Title: Probable cinnamyl alcohol dehydrogenase 1 (CAD1), Arabidopsis thaliana

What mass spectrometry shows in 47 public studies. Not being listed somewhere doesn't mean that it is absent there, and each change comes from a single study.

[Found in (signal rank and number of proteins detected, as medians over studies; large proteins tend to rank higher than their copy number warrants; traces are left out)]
  seed — no. 300 of 1400 (3 studies, 280 to 360)
  cell suspension culture — no. 670 of 4800 (1 study)
  dry seed — no. 640 of 2800 (1 study)
  seedling (Arabidopsis thaliana with Actinacidiphila bryophytorum) — no. 910 of 2400 (1 study)
  seedling (Arabidopsis thaliana with Actinacidiphila cocklensis) — no. 920 of 2400 (1 study)
  seedling — no. 1400 of 4000 (19 studies, middle half 1100 to 1800)
  root — no. 1700 of 5700 (6 studies, 530 to 2200)
  whole plant — no. 1700 of 4800 (4 studies, 1400 to 7000)
  cultured cells — no. 1500 of 3500 (3 studies, 1100 to 1800)
  shoot — no. 2200 of 4400 (5 studies, 1800 to 2800)
  mature pollen — no. 2100 of 3700 (1 study)
  leaf epidermis — no. 2300 of 3700 (1 study)
  leaf — no. 2700 of 4300 (1 study)

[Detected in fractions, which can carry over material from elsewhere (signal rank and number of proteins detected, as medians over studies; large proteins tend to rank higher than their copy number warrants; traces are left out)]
  cell suspension culture, soluble fraction — no. 420 of 6000 (1 study)
  hypocotyl, cytosol — no. 490 of 2900 (1 study)
  seed, monosomes — no. 760 of 6300 (1 study)
  seed, polysomes — no. 710 of 5300 (1 study)

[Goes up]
  leaves of mature rosette of Arabidopsis thaliana; ciaf1-1 mutant vs wild type Col-0: 1.4× (n=2)
  rosette leaves of hydroponically grown Arabidopsis thaliana Col-0 plants; iron deficiency vs control: 2.2× (n=4)
  leaves of 28-day-old Arabidopsis thaliana plants; pNHP1 line vs wild type: 1.9× (n=3)
  leaves of 28-day-old Arabidopsis thaliana plants; pNHP2 line vs wild type: 2.2× (n=3)
  seeds of Arabidopsis thaliana accession Cvi-0 vs seeds of Arabidopsis thaliana accession Col-0; Cvi-0 vs Col-0, imbibed seeds, monosomal fraction: 3.9× (n=3)
  seeds of Arabidopsis thaliana accession Cvi-0 vs seeds of Arabidopsis thaliana accession Col-0; Cvi-0 vs Col-0, imbibed seeds, polysomal fraction: 2.2× (n=3)
  seedlings of Arabidopsis thaliana Col-0; gun1-101 clpc1 double mutant (20 days) vs wild type (11 days): 1.7× (n=3)
  seedlings of Arabidopsis thaliana Col-0; 150 mM NaCl for 2 days vs untreated, in Col-0: 3.1× (n=3)
  8-day-old dark-grown seedlings of Arabidopsis thaliana; lon1-1 mutant vs wild type Col-0: 1.5× (n=3)
  whole Arabidopsis thaliana plants; var1-1 mutant vs wild type, under cold stress at 12 °C: 2.8× (n=3)
  Arabidopsis thaliana Col-0 plants; carbon starvation vs control with carbon: 2.2× (n=4)
  Arabidopsis thaliana plants; carbon starvation vs control with carbon, in atg5 knockout: 2.5× (n=4)
  Arabidopsis thaliana plants; carbon starvation vs control with carbon, in atg7 knockout: 2.5× (n=4)
  Arabidopsis thaliana plants; nitrogen starvation vs control with nitrogen, in atg7 knockout: 1.5× (n=4); this study has 2 more such comparisons

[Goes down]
  Arabidopsis thaliana suspension cell cultures; phosphate vs phosphate-starved: 2.2× (n=4)
  Arabidopsis thaliana suspension cell cultures; phosphite vs phosphate-starved: 1.9× (n=4)
  seeds of Arabidopsis thaliana Col-0; 48 h vs 26 h after imbibition: 2.5× (n=3)
  seeds of Arabidopsis thaliana Col-0; 72 h vs 48 h after imbibition: 1.9× (n=3)
  seeds of Arabidopsis thaliana accession Col-0; imbibed (48 h) vs freshly harvested seeds, polysomal fraction: 3.9× (n=3)
  whole seedlings of Arabidopsis thaliana Col-0 grown 3 days in the dark; 72 h white light vs 0 h (etiolated): 1.8× (n=3)
  whole seedlings of Arabidopsis thaliana Col-0 grown 3 days in the dark; 96 h white light vs 0 h (etiolated): 2.4× (n=3)

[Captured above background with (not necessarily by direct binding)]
  streptavidin pull-downs of biotinylated proteins from five-day-old Arabidopsis thaliana seedlings; TurboID-YFP-REM1.2 vs Col-0 without TurboID, both in 0.5 M sorbitol for 15 min: quantified only in REM1.2 sorbitol (n=3)